# Sedoheptulose-1,7-bisphosphatase, chloroplastic (At3g55800) in Arabidopsis thaliana

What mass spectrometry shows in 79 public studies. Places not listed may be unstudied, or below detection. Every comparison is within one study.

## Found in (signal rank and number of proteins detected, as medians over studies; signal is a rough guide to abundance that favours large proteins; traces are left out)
  leaf epidermis (Arabidopsis thaliana with Fusarium graminearum)	no. 27 of 3600 (1 study)
  leaf epidermis	no. 40 of 3700 (1 study)
  seedling (Arabidopsis thaliana with Actinacidiphila bryophytorum)	no. 43 of 2400 (1 study)
  seedling (Arabidopsis thaliana with Actinacidiphila cocklensis)	no. 44 of 2400 (1 study)
  shoot	no. 58 of 4100 (6 studies, 22 to 430)
  rosette	no. 53 of 2500 (5 studies, 51 to 73)
  leaf	no. 49 of 2100 (17 studies, middle half 40 to 65)
  whole plant	no. 89 of 4600 (5 studies, 51 to 160)
  seedling	no. 85 of 3900 (20 studies, middle half 44 to 160)
  seed	no. 770 of 4400 (2 studies, 620 to 910)
  cell suspension culture	no. 1000 of 4800 (1 study)
  root	no. 1000 of 4800 (3 studies, 950 to 4000)
  cultured cells	no. 920 of 3500 (1 study)
  dry seed	no. 870 of 2800 (1 study)

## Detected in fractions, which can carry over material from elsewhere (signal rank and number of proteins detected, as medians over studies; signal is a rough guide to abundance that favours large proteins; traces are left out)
  leaf, soluble fraction	no. 30 of 2000 (2 studies, 19 to 42)
  leaf, apoplastic fluid	no. 40 of 1300 (1 study)
  leaf apoplast, apoplastic fluid (Arabidopsis thaliana with Albugo laibachii)	no. 50 of 2000 (1 study)
  leaf apoplast, apoplastic fluid	no. 71 of 1400 (2 studies, 24 to 120)
  leaf apoplast, apoplastic fluid (Arabidopsis thaliana with Albugo candida)	no. 91 of 2000 (1 study)
  leaf, chloroplasts	no. 81 of 1400 (1 study)
  rosette, apoplast	no. 70 of 820 (1 study)
  cotyledon, soluble fraction	no. 110 of 1800 (1 study)
  leaf, ammonium sulfate fraction	no. 97 of 1300 (1 study)
  leaf, membranes	no. 190 of 2000 (2 studies, 150 to 230)
  leaf, cell wall	no. 200 of 2300 (1 study)
  seed, monosomes	no. 620 of 6300 (1 study)
  leaf, Golgi apparatus	no. 220 of 730 (1 study)
  seedling, culture medium	no. 260 of 950 (2 studies, 17 to 500)
  cell suspension culture, soluble fraction	no. 790 of 6000 (1 study)
  hypocotyl, cytosol	no. 550 of 2900 (1 study)
  shoot, thylakoids	no. 630 of 2600 (1 study)
  chloroplasts	no. 790 of 3700 (1 study)
  seed, polysomes	no. 1500 of 5300 (1 study)

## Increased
  dry seeds of Arabidopsis thaliana; YFP-AFP2 overexpression vs Col-0 wild type: 1.7-fold (n=3)
  dry seeds of Arabidopsis thaliana; YFP-AFP2 overexpression vs dwa1 dwa2 double mutant, both in dwa1 dwa2 background: 2.8-fold (n=3)
  seeds of Arabidopsis thaliana Col-0; 72 h vs 48 h after imbibition: 24-fold (n=3)
  whole seedlings of Arabidopsis thaliana Col-0 grown 3 days in the dark; 12 h white light vs 0 h (etiolated): 1.9-fold (n=3)
  whole seedlings of Arabidopsis thaliana Col-0 grown 3 days in the dark; 24 h white light vs 0 h (etiolated): 5.6-fold (n=3)
  whole seedlings of Arabidopsis thaliana Col-0 grown 3 days in the dark; 48 h white light vs 0 h (etiolated): 11-fold (n=3)
  whole seedlings of Arabidopsis thaliana Col-0 grown 3 days in the dark; 72 h white light vs 0 h (etiolated): 12-fold (n=3)
  whole seedlings of Arabidopsis thaliana Col-0 grown 3 days in the dark; 96 h white light vs 0 h (etiolated): 13-fold (n=3)
  Arabidopsis thaliana cell suspension cultures; light-grown vs dark-grown: 2.9-fold (n=4)

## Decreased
  leaves of Arabidopsis thaliana; amiNAA10 knockdown vs wild type: 1.6-fold (n=3)
  leaves of 28-day-old Arabidopsis thaliana plants; pNHP2 line vs wild type: 1.5-fold (n=3)
  seeds of Arabidopsis thaliana accession Cvi-0; imbibed (48 h) vs after-ripened seeds, monosomal fraction: 2.2-fold (n=3)
  seeds of Arabidopsis thaliana accession Cvi-0 vs seeds of Arabidopsis thaliana accession Col-0; Cvi-0 vs Col-0, imbibed seeds, polysomal fraction: 2.6-fold (n=3)
  seedlings of Arabidopsis thaliana Col-0; gun1-101 clpc1 double mutant (20 days) vs wild type (11 days): 2.8-fold (n=3)
  10-day-old Arabidopsis thaliana Col-0 seedlings grown in liquid culture; flg22 (16 h) vs untreated: 1.5-fold (n=3)
  3-day-old Arabidopsis thaliana seedlings; bpg2 mutant with heterozygous uS10c deletion vs wild type: 2.4-fold (n=3)
  seedlings of Arabidopsis thaliana Col-0; 150 mM NaCl for 2 days vs untreated, in Col-0: 2.1-fold (n=3)
  6-day-old Arabidopsis thaliana Col-0 seedlings; lincomycin vs untreated, in Col-0: 16-fold (n=3)
  6-day-old Arabidopsis thaliana gun1-102 mutant seedlings; lincomycin vs untreated, in gun1-102 mutant: 16-fold (n=3)
  whole Arabidopsis thaliana plants; var1-1 mutant vs wild type, under cold stress at 12 °C: 3.5-fold (n=3)
  shoots of 14-day-old Arabidopsis thaliana seedlings grown on MS Gelzan plates; proUBQ10::sfGFP-MfnG (OMY-producing) vs wild type: 1.6-fold (n=3)
  Arabidopsis thaliana Col-0 plants; nitrogen starvation vs control with nitrogen: 2.4-fold (n=4)
  Arabidopsis thaliana plants; carbon starvation vs control with carbon, in atg5 knockout: 1.7-fold (n=4)
  Arabidopsis thaliana plants; nitrogen starvation vs control with nitrogen, in atg5 knockout: 6-fold (n=4)
  Arabidopsis thaliana plants; carbon starvation vs control with carbon, in atg7 knockout: 1.5-fold (n=4); this study has 3 more such comparisons

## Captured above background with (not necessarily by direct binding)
  shoots of 3-week-old Arabidopsis thaliana seedlings; 5PCP-InsP5 bead pull-down vs control beads: 4.1-fold (n=2)